Trypanosoma cruzi Tc00.1047053511395.30 (Serine/threonine-protein phosphatase 2A activator)

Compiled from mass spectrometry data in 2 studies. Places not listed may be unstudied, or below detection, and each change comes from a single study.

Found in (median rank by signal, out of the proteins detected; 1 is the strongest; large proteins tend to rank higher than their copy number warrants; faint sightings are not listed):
- cultured cells [rank 350 of 3200 (1 study)]
- cultured cells (Trypanosoma cruzi with Rattus norvegicus) [rank 470 of 3100 (1 study)]
- epimastigotes [rank 1200 of 7500 (1 study)]
- trypomastigotes [rank 1200 of 3400 (1 study)]
- amastigotes [rank 1600 of 4700 (1 study)]

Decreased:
- Trypanosoma cruzi Sylvio X10 cell culture-derived trypomastigotes from infected H9-C2 cardiomyocyte cultures vs Trypanosoma cruzi Sylvio X10 epimastigotes from axenic culture; cell-derived trypomastigotes vs epimastigotes: 1.5-fold (n=4)